# Equus caballus DYNC1LI1 Dynein light intermediate chain

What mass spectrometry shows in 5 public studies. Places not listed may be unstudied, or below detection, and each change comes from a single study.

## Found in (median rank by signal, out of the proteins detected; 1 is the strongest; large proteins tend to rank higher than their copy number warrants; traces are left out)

• myofibroblasts  no. 470 of 3200 (1 study)
• right ventricle  no. 660 of 4600 (1 study)
• right atrium  no. 1200 of 3900 (2 studies, 660 to 1800)
• left ventricle  no. 1200 of 3600 (2 studies, 640 to 1700)
• left atrium  no. 1300 of 3100 (3 studies, 690 to 1700)
• deep digital flexor tendon  no. 1800 of 3900 (1 study)
• common digital extensor tendon  no. 1900 of 3800 (1 study)
• superficial digital flexor tendon  no. 2000 of 4600 (1 study)